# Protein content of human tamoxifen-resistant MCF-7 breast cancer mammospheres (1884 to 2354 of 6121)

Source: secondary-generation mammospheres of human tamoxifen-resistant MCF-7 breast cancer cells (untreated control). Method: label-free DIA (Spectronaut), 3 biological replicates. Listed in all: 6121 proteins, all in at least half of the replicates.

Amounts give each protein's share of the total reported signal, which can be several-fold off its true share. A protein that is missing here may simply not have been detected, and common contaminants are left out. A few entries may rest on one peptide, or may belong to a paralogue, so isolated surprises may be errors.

| gene name | protein name | share (ppm) |
| --- | --- | --- |
| CEBPZ | CCAAT/enhancer-binding protein zeta | 72 |
| CPSF2 | Cleavage and polyadenylation specificity factor subunit 2 | 72 |
| NCOA3 | Nuclear receptor coactivator 3 | 72 |
| NECTIN2 | Nectin-2 | 72 |
| HAGH | Hydroxyacylglutathione hydrolase, mitochondrial | 72 |
| NUDT4B | Diphosphoinositol polyphosphate phosphohydrolase NUDT4B | 72 |
| PQBP1 | Polyglutamine-binding protein 1 | 72 |
| MRPS24 | Small ribosomal subunit protein uS3m | 72 |
| HAX1 | HCLS1-associated protein X-1 | 72 |
| GNG12 | Guanine nucleotide-binding protein G(I)/G(S)/G(O) subunit gamma-12 | 72 |
| GCDH | Glutaryl-CoA dehydrogenase, mitochondrial | 72 |
| SRXN1 | Sulfiredoxin-1 | 72 |
| SFXN5 | Sideroflexin-5 | 72 |
| RPRD2 | Regulation of nuclear pre-mRNA domain-containing protein 2 | 72 |
| NAXE | NAD(P)H-hydrate epimerase | 72 |
| RPA3 | Replication protein A 14 kDa subunit | 72 |
| VAMP3 | Vesicle-associated membrane protein 3 | 72 |
| AGR2 | Anterior gradient protein 2 homolog | 72 |
| TBC1D9B | TBC1 domain family member 9B | 72 |
| PIGA | Phosphatidylinositol N-acetylglucosaminyltransferase subunit A | 72 |
| GLS | Glutaminase kidney isoform, mitochondrial | 72 |
| CNOT10 | CCR4-NOT transcription complex subunit 10 | 71 |
| NUDT16 | U8 snoRNA-decapping enzyme | 71 |
| FAM174A | Membrane protein FAM174A | 71 |
| AP3D1 | AP-3 complex subunit delta-1 | 71 |
| TRA2B | Transformer-2 protein homolog beta | 71 |
| SMDT1 | Essential MCU regulator, mitochondrial | 71 |
| SEPHS2 | Selenide, water dikinase 2 | 71 |
| HNMT | Histamine N-methyltransferase | 71 |
| RTKN | Rhotekin | 71 |
| ODR4 | Protein odr-4 homolog | 71 |
| DHX36 | ATP-dependent DNA/RNA helicase DHX36 | 71 |
| NLN | Neurolysin, mitochondrial | 70 |
| XAB2 | Pre-mRNA-splicing factor SYF1 | 70 |
| DIDO1 | Death-inducer obliterator 1 | 70 |
| TM7SF2 | Delta(14)-sterol reductase TM7SF2 | 70 |
| NDUFS6 | NADH dehydrogenase [ubiquinone] iron-sulfur protein 6, mitochondrial | 70 |
| ADO | 2-aminoethanethiol dioxygenase | 70 |
| SOAT1 | Sterol O-acyltransferase 1 | 70 |
| SEPTIN10 | Septin-10 | 70 |
| ZRANB2 | Zinc finger Ran-binding domain-containing protein 2 | 70 |
| COPS8 | COP9 signalosome complex subunit 8 | 70 |
| NAE1 | NEDD8-activating enzyme E1 regulatory subunit | 70 |
| SDE2 | Splicing regulator SDE2 | 70 |
| SLC5A6 | Sodium-dependent multivitamin transporter | 70 |
| GGA2 | ADP-ribosylation factor-binding protein GGA2 | 70 |
| SURF2 | Surfeit locus protein 2 | 70 |
| NUP50 | Nuclear pore complex protein Nup50 | 70 |
| AKT1S1 | Proline-rich AKT1 substrate 1 | 69 |
| IK | Protein Red | 69 |
| PTBP3 | Polypyrimidine tract-binding protein 3 | 69 |
| RHOT2 | Mitochondrial Rho GTPase 2 | 69 |
| GRHPR | Glyoxylate reductase/hydroxypyruvate reductase | 69 |
| ACBD7 | Acyl-CoA-binding domain-containing protein 7 | 69 |
| NFKBIA | NF-kappa-B inhibitor alpha | 69 |
| MLKL | Mixed lineage kinase domain-like protein | 69 |
| PDLIM5 | PDZ and LIM domain protein 5 | 69 |
| NUCB1 | Nucleobindin-1 | 69 |
| SELENOI | Ethanolaminephosphotransferase 1 | 69 |
| YIPF5 | Protein YIPF5 | 69 |
| ALDH1L2 | Mitochondrial 10-formyltetrahydrofolate dehydrogenase | 69 |
| LAMB2 | Laminin subunit beta-2 | 68 |
| CCDC51 | Mitochondrial potassium channel | 68 |
| UBE2R2 | Ubiquitin-conjugating enzyme E2 R2 | 68 |
| SELENOF | Selenoprotein F | 68 |
| CHMP2B | Charged multivesicular body protein 2b | 68 |
| NUDT9 | ADP-ribose pyrophosphatase, mitochondrial | 68 |
| VMA12 | Vacuolar ATPase assembly protein VMA12 | 68 |
| GON7 | EKC/KEOPS complex subunit GON7 | 68 |
| BAG1 | BAG family molecular chaperone regulator 1 | 68 |
| PHAX | Phosphorylated adapter RNA export protein | 68 |
| RAP2A | Ras-related protein Rap-2a | 68 |
| RAB12 | Ras-related protein Rab-12 | 68 |
| ATP2A1 | Sarcoplasmic/endoplasmic reticulum calcium ATPase 1 | 68 |
| TMEM9 | Proton-transporting V-type ATPase complex assembly regulator TMEM9 | 68 |
| METTL5 | rRNA N(6)-adenosine-methyltransferase METTL5 | 68 |
| AGFG1 | Arf-GAP domain and FG repeat-containing protein 1 | 68 |
| GRHL2 | Grainyhead-like protein 2 homolog | 68 |
| GEMIN4 | Gem-associated protein 4 | 68 |
| RFC1 | Replication factor C subunit 1 | 68 |
| THOC7 | THO complex subunit 7 | 68 |
| CBFB | Core-binding factor subunit beta | 68 |
| PRIM2 | DNA primase large subunit | 68 |
| PSIP1 | PC4 and SFRS1-interacting protein | 68 |
| NRBP1 | Nuclear receptor-binding protein | 68 |
| AMFR | E3 ubiquitin-protein ligase AMFR | 68 |
| CTSH | Pro-cathepsin H | 68 |
| XPC | DNA repair protein complementing XP-C cells | 68 |
| LTN1 | E3 ubiquitin-protein ligase listerin | 68 |
| HSF1 | Heat shock factor protein 1 | 67 |
| MPV17 | Mitochondrial inner membrane protein Mpv17 | 67 |
| SLC1A4 | Neutral amino acid transporter A | 67 |
| ACOX3 | Peroxisomal acyl-coenzyme A oxidase 3 | 67 |
| NOP14 | Nucleolar protein 14 | 67 |
| KLC2 | Kinesin light chain 2 | 67 |
| VANGL1 | Vang-like protein 1 | 67 |
| ZFPL1 | Zinc finger protein-like 1 | 67 |
| SLC35A1 | CMP-sialic acid transporter | 67 |
| PPP1R3D | Protein phosphatase 1 regulatory subunit 3D | 67 |
| TTC39A | Tetratricopeptide repeat protein 39A | 67 |
| THYN1 | Thymocyte nuclear protein 1 | 67 |
| SAP30BP | SAP30-binding protein | 67 |
| C2orf49 | Ashwin | 67 |
| HSP90AA5P | Putative heat shock protein HSP 90-alpha A5 | 66 |
| MT-CO3 | Cytochrome c oxidase subunit 3 | 66 |
| GTF2F2 | General transcription factor IIF subunit 2 | 66 |
| GALNT12 | Polypeptide N-acetylgalactosaminyltransferase 12 | 66 |
| USP47 | Ubiquitin carboxyl-terminal hydrolase 47 | 66 |
| UBQLN2 | Ubiquilin-2 | 66 |
| RRP15 | RRP15-like protein | 66 |
| RHOG | Rho-related GTP-binding protein RhoG | 66 |
| IFI30 | Gamma-interferon-inducible lysosomal thiol reductase | 66 |
| NOL7 | U3 small nucleolar RNA-associated protein NOL7 | 66 |
| TSR2 | Pre-rRNA-processing protein TSR2 homolog | 66 |
| RBM39 | RNA-binding protein 39 | 66 |
| EIF2D | Eukaryotic translation initiation factor 2D | 66 |
| AARS2 | Alanine--tRNA ligase, mitochondrial | 66 |
| NDUFAF2 | NADH dehydrogenase [ubiquinone] 1 alpha subcomplex assembly factor 2 | 66 |
| DNAJC3 | DnaJ homolog subfamily C member 3 | 66 |
| SURF6 | Surfeit locus protein 6 | 66 |
| MRPL12 | Large ribosomal subunit protein bL12m | 66 |
| TPRKB | EKC/KEOPS complex subunit TPRKB | 66 |
| FYTTD1 | UAP56-interacting factor | 66 |
| KIAA1217 | Sickle tail protein homolog | 66 |
| IMPA1 | Inositol monophosphatase 1 | 66 |
| MRPS23 | Small ribosomal subunit protein mS23 | 66 |
| ZNF622 | Cytoplasmic 60S subunit biogenesis factor ZNF622 | 66 |
| TMEM187 | Transmembrane protein 187 | 65 |
| SNX27 | Sorting nexin-27 | 65 |
| CDKN2AIPNL | CDKN2AIP N-terminal-like protein | 65 |
| SKIC2 | Superkiller complex protein 2 | 65 |
| GID8 | Glucose-induced degradation protein 8 homolog | 65 |
| MRPL10 | Large ribosomal subunit protein uL10m | 65 |
| DNAJC11 | DnaJ homolog subfamily C member 11 | 65 |
| SCOC | Short coiled-coil protein | 65 |
| TRMT6 | tRNA (adenine(58)-N(1))-methyltransferase non-catalytic subunit TRM6 | 65 |
| IMPA2 | Inositol monophosphatase 2 | 65 |
| TSPYL1 | Testis-specific Y-encoded-like protein 1 | 65 |
| PPM1E | Protein phosphatase 1E | 65 |
| APOBEC3B | DNA dC->dU-editing enzyme APOBEC-3B | 65 |
| POP1 | Ribonucleases P/MRP protein subunit POP1 | 65 |
| MRGBP | MRG/MORF4L-binding protein | 65 |
| ACTR1B | Beta-centractin | 65 |
| PES1 | Pescadillo homolog | 64 |
| GOLIM4 | Golgi integral membrane protein 4 | 64 |
| TJP3 | Tight junction protein ZO-3 | 64 |
| TRADD | Tumor necrosis factor receptor type 1-associated DEATH domain protein | 64 |
| SMG8 | Nonsense-mediated mRNA decay factor SMG8 | 64 |
| PRPF38A | Pre-mRNA-splicing factor 38A | 64 |
| SF3A2 | Splicing factor 3A subunit 2 | 64 |
| MECR | Enoyl-[acyl-carrier-protein] reductase, mitochondrial | 64 |
| ABCB6 | ATP-binding cassette sub-family B member 6 | 64 |
| NMNAT1 | Nicotinamide/nicotinic acid mononucleotide adenylyltransferase 1 | 64 |
| ACOT9 | Acyl-coenzyme A thioesterase 9, mitochondrial | 64 |
| MRPL40 | Large ribosomal subunit protein mL40 | 64 |
| RPS5 | Small ribosomal subunit protein uS7 | 64 |
| CGGBP1 | CGG triplet repeat-binding protein 1 | 64 |
| MNAT1 | CDK-activating kinase assembly factor MAT1 | 64 |
| APH1A | Gamma-secretase subunit APH-1A | 64 |
| VPS16 | Vacuolar protein sorting-associated protein 16 homolog | 64 |
| EFL1 | Elongation factor-like GTPase 1 | 64 |
| GPRC5C | G-protein coupled receptor family C group 5 member C | 63 |
| REEP6 | Receptor expression-enhancing protein 6 | 63 |
| SLC35A2 | UDP-galactose translocator | 63 |
| AAGAB | Alpha- and gamma-adaptin-binding protein p34 | 63 |
| RABGEF1 | Rab5 GDP/GTP exchange factor | 63 |
| XPNPEP3 | Xaa-Pro aminopeptidase 3 | 63 |
| TP53RK | EKC/KEOPS complex subunit TP53RK | 63 |
| PSAT1 | Phosphoserine aminotransferase | 63 |
| RBM17 | Splicing factor 45 | 63 |
| SRRM1 | Serine/arginine repetitive matrix protein 1 | 63 |
| MON2 | Protein MON2 homolog | 62 |
| EML4 | Echinoderm microtubule-associated protein-like 4 | 62 |
| NOL9 | Polynucleotide 5'-hydroxyl-kinase NOL9 | 62 |
| NDUFV3 | NADH dehydrogenase [ubiquinone] flavoprotein 3, mitochondrial | 62 |
| MAN2A1 | Alpha-mannosidase 2 | 62 |
| TMEM70 | Transmembrane protein 70, mitochondrial | 62 |
| MLYCD | Malonyl-CoA decarboxylase, mitochondrial | 62 |
| TP53I3 | Quinone oxidoreductase PIG3 | 62 |
| MORC2 | ATPase MORC2 | 62 |
| CNOT11 | CCR4-NOT transcription complex subunit 11 | 62 |
| RAP2B | Ras-related protein Rap-2b | 62 |
| TRAF2 | TNF receptor-associated factor 2 | 62 |
| NT5DC2 | 5'-nucleotidase domain-containing protein 2 | 62 |
| ISCA2 | Iron-sulfur cluster assembly 2 homolog, mitochondrial | 62 |
| CCDC85C | Coiled-coil domain-containing protein 85C | 62 |
| MRPL39 | Large ribosomal subunit protein mL39 | 62 |
| SELENOO | Protein adenylyltransferase SelO, mitochondrial | 62 |
| COA6 | Cytochrome c oxidase assembly factor 6 homolog | 62 |
| CAPN7 | Calpain-7 | 61 |
| TMTC3 | Protein O-mannosyl-transferase TMTC3 | 61 |
| PDE4D | 3',5'-cyclic-AMP phosphodiesterase 4D | 61 |
| ATAD2 | ATPase family AAA domain-containing protein 2 | 61 |
| ATP9A | Probable phospholipid-transporting ATPase IIA | 61 |
| MRPS16 | Small ribosomal subunit protein bS16m | 61 |
| LEMD2 | LEM domain-containing protein 2 | 61 |
| THOC1 | THO complex subunit 1 | 61 |
| BPHL | Serine hydrolase BPHL | 61 |
| NRM | Nurim | 61 |
| MAPKAPK2 | MAP kinase-activated protein kinase 2 | 61 |
| ALKBH5 | RNA demethylase ALKBH5 | 61 |
| SPTLC1 | Serine palmitoyltransferase 1 | 61 |
| HSCB | Iron-sulfur cluster co-chaperone protein HscB | 61 |
| PLOD1 | Procollagen-lysine,2-oxoglutarate 5-dioxygenase 1 | 61 |
| GTPBP3 | 5-taurinomethyluridine-[tRNA] synthase subunit GTPB3, mitochondrial | 61 |
| TIMM44 | Mitochondrial import inner membrane translocase subunit TIM44 | 60 |
| NHSL3 | NHS-like protein 3 | 60 |
| CDC23 | Cell division cycle protein 23 homolog | 60 |
| HIF1AN | Hypoxia-inducible factor 1-alpha inhibitor | 60 |
| DAP | Death-associated protein 1 | 60 |
| NUP160 | Nuclear pore complex protein Nup160 | 60 |
| PRPF38B | Pre-mRNA-splicing factor 38B | 60 |
| NR2F6 | Nuclear receptor subfamily 2 group F member 6 | 60 |
| HDDC2 | 5'-deoxynucleotidase HDDC2 | 60 |
| MRPL16 | Large ribosomal subunit protein uL16m | 60 |
| DLG3 | Disks large homolog 3 | 60 |
| GRK2 | Beta-adrenergic receptor kinase 1 | 60 |
| CHMP5 | Charged multivesicular body protein 5 | 60 |
| MICOS13 | MICOS complex subunit MIC13 | 60 |
| TNRC18 | Trinucleotide repeat-containing gene 18 protein | 60 |
| TRPM4 | Transient receptor potential cation channel subfamily M member 4 | 60 |
| ADAM15 | Disintegrin and metalloproteinase domain-containing protein 15 | 60 |
| WRNIP1 | ATPase WRNIP1 | 60 |
| CEPT1 | Choline/ethanolaminephosphotransferase 1 | 60 |
| SCAMP2 | Secretory carrier-associated membrane protein 2 | 60 |
| COPRS | Coordinator of PRMT5 and differentiation stimulator | 60 |
| ZFP36L2/ZFP36L1 | mRNA decay activator protein ZFP36L2 | 60 |
| ZFAND2B | AN1-type zinc finger protein 2B | 60 |
| BAG2 | BAG family molecular chaperone regulator 2 | 60 |
| RPP25L | Ribonuclease P protein subunit p25-like protein | 60 |
| MRPL53 | Large ribosomal subunit protein mL53 | 60 |
| TOR1A | Torsin-1A | 60 |
| CKS1B | Cyclin-dependent kinases regulatory subunit 1 | 60 |
| NMRAL1 | NmrA-like family domain-containing protein 1 | 60 |
| ORC3 | Origin recognition complex subunit 3 | 60 |
| MTIF3 | Translation initiation factor IF-3, mitochondrial | 60 |
| CHCHD4 | Mitochondrial intermembrane space import and assembly protein 40 | 60 |
| AHCYL2 | Adenosylhomocysteinase 3 | 60 |
| DR1 | Protein Dr1 | 59 |
| SRR | Serine racemase | 59 |
| MYADM | Myeloid-associated differentiation marker | 59 |
| ISYNA1 | Inositol-3-phosphate synthase 1 | 59 |
| EIF2B1 | Translation initiation factor eIF2B subunit alpha | 59 |
| DSCC1 | Sister chromatid cohesion protein DCC1 | 59 |
| PAAF1 | Proteasomal ATPase-associated factor 1 | 59 |
| SLX9 | Ribosome biogenesis protein SLX9 homolog | 59 |
| SPAG5 | Sperm-associated antigen 5 | 59 |
| COP1 | E3 ubiquitin-protein ligase COP1 | 59 |
| ORC5 | Origin recognition complex subunit 5 | 59 |
| FBL | rRNA 2'-O-methyltransferase fibrillarin | 59 |
| KDM3B | Lysine-specific demethylase 3B | 59 |
| HPF1 | Histone PARylation factor 1 | 59 |
| LYRM7 | Complex III assembly factor LYRM7 | 59 |
| STAU1 | Double-stranded RNA-binding protein Staufen homolog 1 | 59 |
| EEF1E1 | Eukaryotic translation elongation factor 1 epsilon-1 | 59 |
| P4HA2 | Prolyl 4-hydroxylase subunit alpha-2 | 59 |
| CDC42BPG | Serine/threonine-protein kinase MRCK gamma | 59 |
| SLC16A3 | Monocarboxylate transporter 4 | 59 |
| BAIAP2L1 | BAR/IMD domain-containing adapter protein 2-like 1 | 59 |
| INTS5 | Integrator complex subunit 5 | 58 |
| POLR1G | DNA-directed RNA polymerase I subunit RPA34 | 58 |
| TMEM164 | Transmembrane protein 164 | 58 |
| ENTPD2 | Ectonucleoside triphosphate diphosphohydrolase 2 | 58 |
| FAM20B | Glycosaminoglycan xylosylkinase | 58 |
| NUP37 | Nucleoporin Nup37 | 58 |
| ARPC1A | Actin-related protein 2/3 complex subunit 1A | 58 |
| LEPROTL1 | Leptin receptor overlapping transcript-like 1 | 58 |
| SPTLC2 | Serine palmitoyltransferase 2 | 58 |
| TIMELESS | Protein timeless homolog | 58 |
| CYBRD1 | Plasma membrane ascorbate-dependent reductase CYBRD1 | 58 |
| ADA | Adenosine deaminase | 58 |
| BNIP3L | BCL2/adenovirus E1B 19 kDa protein-interacting protein 3-like | 58 |
| SYMPK | Symplekin | 58 |
| CCDC50 | Coiled-coil domain-containing protein 50 | 58 |
| PUM3 | Pumilio homolog 3 | 58 |
| TMEM65 | Transmembrane protein 65 | 58 |
| CCZ1B/CCZ1 | Vacuolar fusion protein CCZ1 homolog B | 57 |
| GLTP | Glycolipid transfer protein | 57 |
| RBM26 | RNA-binding protein 26 | 57 |
| PELO | Protein pelota homolog | 57 |
| YME1L1 | ATP-dependent zinc metalloprotease YME1L1 | 57 |
| TAX1BP3 | Tax1-binding protein 3 | 57 |
| ABHD17C | Alpha/beta hydrolase domain-containing protein 17C | 57 |
| LPCAT1 | Lysophosphatidylcholine acyltransferase 1 | 57 |
| CANT1 | Soluble calcium-activated nucleotidase 1 | 57 |
| NUP43 | Nucleoporin Nup43 | 57 |
| PIGU | GPI-anchor transamidase component PIGU | 57 |
| TBRG4 | FAST kinase domain-containing protein 4 | 57 |
| ALAS1 | 5-aminolevulinate synthase, non-specific, mitochondrial | 57 |
| SHROOM2 | Protein Shroom2 | 57 |
| AASDHPPT | L-aminoadipate-semialdehyde dehydrogenase-phosphopantetheinyl transferase | 57 |
| UBE2C | Ubiquitin-conjugating enzyme E2 C | 57 |
| TMEM14C | Transmembrane protein 14C | 57 |
| STK39 | STE20/SPS1-related proline-alanine-rich protein kinase | 57 |
| TIMM23 | Mitochondrial import inner membrane translocase subunit Tim23 | 57 |
| SLC44A2 | Choline transporter-like protein 2 | 57 |
| SPOUT1 | 28S rRNA (uridine-N(3))-methyltransferase | 57 |
| AP4E1 | AP-4 complex subunit epsilon-1 | 57 |
| OBSCN | Obscurin | 56 |
| UBE2L6 | Ubiquitin/ISG15-conjugating enzyme E2 L6 | 56 |
| SCPEP1 | Retinoid-inducible serine carboxypeptidase | 56 |
| PCID2 | PCI domain-containing protein 2 | 56 |
| CHAMP1 | Chromosome alignment-maintaining phosphoprotein 1 | 56 |
| SQSTM1 | Sequestosome-1 | 56 |
| ATG101 | Autophagy-related protein 101 | 56 |
| HK2 | Hexokinase-2 | 56 |
| COMTD1 | Catechol O-methyltransferase domain-containing protein 1 | 56 |
| TRIAP1 | TP53-regulated inhibitor of apoptosis 1 | 56 |
| TEX10 | Testis-expressed protein 10 | 56 |
| IRF2BP2 | Interferon regulatory factor 2-binding protein 2 | 56 |
| CHCHD5 | Coiled-coil-helix-coiled-coil-helix domain-containing protein 5 | 56 |
| ARPP19 | cAMP-regulated phosphoprotein 19 | 56 |
| RPIA | Ribose-5-phosphate isomerase | 56 |
| POLA2 | DNA polymerase alpha subunit B | 56 |
| MSRB2 | Methionine-R-sulfoxide reductase B2, mitochondrial | 56 |
| ELOF1 | Transcription elongation factor 1 homolog | 56 |
| MEAK7 | MTOR-associated protein MEAK7 | 56 |
| C6orf47 | Uncharacterized protein C6orf47 | 56 |
| NFKBIB | NF-kappa-B inhibitor beta | 56 |
| LANCL2 | LanC-like protein 2 | 56 |
| GATAD2A | Transcriptional repressor p66-alpha | 56 |
| CLASP1 | CLIP-associating protein 1 | 56 |
| MEA1 | Male-enhanced antigen 1 | 56 |
| RUSF1 | RUS family member 1 | 55 |
| C19orf25 | UPF0449 protein C19orf25 | 55 |
| TASOR | Protein TASOR | 55 |
| MRPL17 | Large ribosomal subunit protein bL17m | 55 |
| NIPSNAP3A | Protein NipSnap homolog 3A | 55 |
| BAZ1A | Bromodomain adjacent to zinc finger domain protein 1A | 55 |
| VPS26B | Vacuolar protein sorting-associated protein 26B | 55 |
| ATXN7 | Ataxin-7 | 55 |
| MTIF2 | Translation initiation factor IF-2, mitochondrial | 55 |
| UTP14A | U3 small nucleolar RNA-associated protein 14 homolog A | 55 |
| FAM91A1 | Protein FAM91A1 | 55 |
| ANKFY1 | Rabankyrin-5 | 55 |
| ITPA | Inosine triphosphate pyrophosphatase | 55 |
| TUBB6 | Tubulin beta-6 chain | 55 |
| SLC7A2 | Cationic amino acid transporter 2 | 55 |
| SUPV3L1 | ATP-dependent RNA helicase SUPV3L1, mitochondrial | 55 |
| QTRT1 | Queuine tRNA-ribosyltransferase catalytic subunit 1 | 55 |
| CNNM4 | Metal transporter CNNM4 | 55 |
| SLC27A2 | Long-chain fatty acid transport protein 2 | 55 |
| NFS1 | Cysteine desulfurase | 55 |
| MICU1 | Calcium uptake protein 1, mitochondrial | 54 |
| SLC25A15 | Mitochondrial ornithine transporter 1 | 54 |
| GTF2A1 | Transcription initiation factor IIA subunit 1 | 54 |
| PAF1 | RNA polymerase II-associated factor 1 homolog | 54 |
| CLDN4 | Claudin-4 | 54 |
| ZC3H8 | Zinc finger CCCH domain-containing protein 8 | 54 |
| ITGA3 | Integrin alpha-3 | 54 |
| ZC3H4 | Zinc finger CCCH domain-containing protein 4 | 54 |
| PDE6D | Retinal rod rhodopsin-sensitive cGMP 3',5'-cyclic phosphodiesterase subunit delta | 54 |
| TSPO | Translocator protein | 54 |
| MYO5C | Unconventional myosin-Vc | 54 |
| SNAPIN | SNARE-associated protein Snapin | 54 |
| DEPTOR | DEP domain-containing mTOR-interacting protein | 54 |
| BICD2 | Protein bicaudal D homolog 2 | 54 |
| MANEA | Glycoprotein endo-alpha-1,2-mannosidase | 54 |
| SNX15 | Sorting nexin-15 | 54 |
| CASKIN2 | Caskin-2 | 54 |
| PFKM | ATP-dependent 6-phosphofructokinase, muscle type | 54 |
| B4GAT1 | Beta-1,4-glucuronyltransferase 1 | 54 |
| MRE11 | Double-strand break repair protein MRE11 | 54 |
| AK4 | Adenylate kinase 4, mitochondrial | 54 |
| RDH11 | Retinol dehydrogenase 11 | 54 |
| SYVN1 | E3 ubiquitin-protein ligase synoviolin | 54 |
| LAD1 | Ladinin-1 | 54 |
| WDR33 | pre-mRNA 3' end processing protein WDR33 | 54 |
| MRPL35 | Large ribosomal subunit protein bL35m | 53 |
| PBXIP1 | Pre-B-cell leukemia transcription factor-interacting protein 1 | 53 |
| OSBPL8 | Oxysterol-binding protein-related protein 8 | 53 |
| GALNT2 | Polypeptide N-acetylgalactosaminyltransferase 2 | 53 |
| PDZD11 | PDZ domain-containing protein 11 | 53 |
| PSMB3 | Proteasome subunit beta type-3 | 53 |
| WDFY1 | WD repeat and FYVE domain-containing protein 1 | 53 |
| ADAM10 | Disintegrin and metalloproteinase domain-containing protein 10 | 53 |
| YIPF1 | Protein YIPF1 | 53 |
| STRN3 | Striatin-3 | 53 |
| ZNF703 | Zinc finger protein 703 | 53 |
| RETREG2 | Reticulophagy regulator 2 | 53 |
| TMEM181 | Transmembrane protein 181 | 53 |
| FN3KRP | Ketosamine-3-kinase | 53 |
| KYAT3 | Kynurenine--oxoglutarate transaminase 3 | 53 |
| PHKB | Phosphorylase b kinase regulatory subunit beta | 53 |
| ASF1A | Histone chaperone ASF1A | 53 |
| DPP9 | Dipeptidyl peptidase 9 | 53 |
| ZHX2 | Zinc fingers and homeoboxes protein 2 | 53 |
| NUDT3 | Diphosphoinositol polyphosphate phosphohydrolase 1 | 53 |
| GYS1 | Glycogen [starch] synthase, muscle | 53 |
| SMARCD2 | SWI/SNF-related matrix-associated actin-dependent regulator of chromatin subfamily D member 2 | 53 |
| NAA20 | N-alpha-acetyltransferase 20 | 53 |
| MTFR2 | Mitochondrial fission regulator 2 | 53 |
| GTPBP6 | Putative GTP-binding protein 6 | 53 |
| CARM1 | Histone-arginine methyltransferase CARM1 | 53 |
| CASZ1 | Zinc finger protein castor homolog 1 | 52 |
| RNGTT | mRNA-capping enzyme | 52 |
| DDX21 | Nucleolar RNA helicase 2 | 52 |
| AP4S1 | AP-4 complex subunit sigma-1 | 52 |
| TAOK1 | Serine/threonine-protein kinase TAO1 | 52 |
| PBDC1 | Protein PBDC1 | 52 |
| RAB33B | Ras-related protein Rab-33B | 52 |
| GCSH | Glycine cleavage system H protein, mitochondrial | 52 |
| NOTCH2 | Neurogenic locus notch homolog protein 2 | 52 |
| ARHGEF16 | Rho guanine nucleotide exchange factor 16 | 52 |
| HERC4 | Probable E3 ubiquitin-protein ligase HERC4 | 52 |
| GPT2 | Alanine aminotransferase 2 | 52 |
| CIP2A | Protein CIP2A | 52 |
| OGFOD3 | 2-oxoglutarate and iron-dependent oxygenase domain-containing protein 3 | 52 |
| TBC1D17 | TBC1 domain family member 17 | 52 |
| MIA3 | Transport and Golgi organization protein 1 homolog | 52 |
| CMTM6 | CKLF-like MARVEL transmembrane domain-containing protein 6 | 52 |
| MAN1A2 | Mannosyl-oligosaccharide 1,2-alpha-mannosidase IB | 52 |
| SCO2 | Protein SCO2 homolog, mitochondrial | 52 |
| SSNA1 | Microtubule nucleation factor SSNA1 | 52 |
| ATG16L1 | Autophagy-related protein 16-1 | 52 |
| SERINC1 | Serine incorporator 1 | 52 |
| MRPL33 | Large ribosomal subunit protein bL33m | 52 |
| NTPCR | Cancer-related nucleoside-triphosphatase | 52 |
| MISP | Mitotic interactor and substrate of PLK1 | 52 |
| ASCC2 | Activating signal cointegrator 1 complex subunit 2 | 52 |
| SOWAHC | Ankyrin repeat domain-containing protein SOWAHC | 52 |
| PML | Protein PML | 51 |
| SNTB2 | Beta-2-syntrophin | 51 |
| GINS1 | DNA replication complex GINS protein PSF1 | 51 |
| GHDC | GH3 domain-containing protein | 51 |
| UQCC6 | Ubiquinol-cytochrome c reductase complex assembly factor 6 | 51 |
| PNO1 | RNA-binding protein PNO1 | 51 |
| PHLDA2 | Pleckstrin homology-like domain family A member 2 | 51 |
| SSU72 | RNA polymerase II subunit A C-terminal domain phosphatase SSU72 | 51 |
| UBR2 | E3 ubiquitin-protein ligase UBR2 | 51 |
| MT-ND5 | NADH-ubiquinone oxidoreductase chain 5 | 51 |
| WDR3 | WD repeat-containing protein 3 | 51 |
| IRF2BPL | Probable E3 ubiquitin-protein ligase IRF2BPL | 51 |
| SLC67A1 | Solute carrier family 67 member A1 | 51 |
| RNF185 | E3 ubiquitin-protein ligase RNF185 | 51 |
| GNPTG | N-acetylglucosamine-1-phosphotransferase subunit gamma | 51 |
| BORCS8 | BLOC-1-related complex subunit 8 | 51 |
| UBL4A | Ubiquitin-like protein 4A | 51 |
| RABEP1 | Rab GTPase-binding effector protein 1 | 51 |
| RPL22 | Large ribosomal subunit protein eL22 | 51 |
| NOP10 | H/ACA ribonucleoprotein complex subunit 3 | 51 |
| COMMD9 | COMM domain-containing protein 9 | 51 |
| KRR1 | KRR1 small subunit processome component homolog | 51 |
| SFT2D2 | Vesicle transport protein SFT2B | 51 |
| PFKP | ATP-dependent 6-phosphofructokinase, platelet type | 51 |
| MYO1C | Unconventional myosin-Ic | 51 |
| PSMG2 | Proteasome assembly chaperone 2 | 51 |
| GUSB | Beta-glucuronidase | 51 |
| ST3GAL1 | CMP-N-acetylneuraminate-beta-galactosamide-alpha-2,3-sialyltransferase 1 | 50 |
| RGL2 | Ral guanine nucleotide dissociation stimulator-like 2 | 50 |
| ABT1 | Activator of basal transcription 1 | 50 |
| RPLP0P6 | Putative ribosomal protein uL10-like | 50 |
| SACM1L | Phosphatidylinositol-3-phosphatase SAC1 | 50 |
| ZC3H18 | Zinc finger CCCH domain-containing protein 18 | 50 |
| MLST8 | Target of rapamycin complex subunit LST8 | 50 |
| CCNDBP1 | Cyclin-D1-binding protein 1 | 50 |
| CNOT7 | CCR4-NOT transcription complex subunit 7 | 50 |
| ENO2 | Gamma-enolase | 50 |
| FMC1 | Protein FMC1 homolog | 50 |
| SPC24 | Kinetochore protein Spc24 | 50 |
| TMPRSS9 | Transmembrane protease serine 9 | 50 |
| MYO18A | Unconventional myosin-XVIIIa | 50 |
| SELENOW | Selenoprotein W | 50 |
| HDHD3 | Haloacid dehalogenase-like hydrolase domain-containing protein 3 | 50 |
| MLF2 | Myeloid leukemia factor 2 | 50 |
| REL | Proto-oncogene c-Rel | 50 |
| BRCC3 | Lys-63-specific deubiquitinase BRCC36 | 50 |
| DCAF1 | DDB1- and CUL4-associated factor 1 | 50 |
| DCTN4 | Dynactin subunit 4 | 50 |
| HYPK | Huntingtin-interacting protein K | 50 |
| CCAR1 | Cell division cycle and apoptosis regulator protein 1 | 50 |